Psma2 – Proteasome subunit alpha type, Cricetulus griseus

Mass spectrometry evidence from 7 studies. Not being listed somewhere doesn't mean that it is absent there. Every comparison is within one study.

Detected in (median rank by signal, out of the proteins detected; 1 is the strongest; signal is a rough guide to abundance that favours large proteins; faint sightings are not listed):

- CHO-K1 cells [rank 500 of 3700 (4 studies, 210 to 560)]
- CHO cells [rank 320 of 1100 (1 study)]
- CHO-K1GS cells [rank 960 of 4700 (1 study)]

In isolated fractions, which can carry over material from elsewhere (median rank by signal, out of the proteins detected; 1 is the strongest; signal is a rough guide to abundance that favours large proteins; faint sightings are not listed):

- CHO cells, culture medium [rank 130 of 1400 (1 study)]

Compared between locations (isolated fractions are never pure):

- small extracellular vesicles vs microvesicles, late death phase — Cricetulus griseus CHO-K1 cells — quantified only in EV late death (n=2)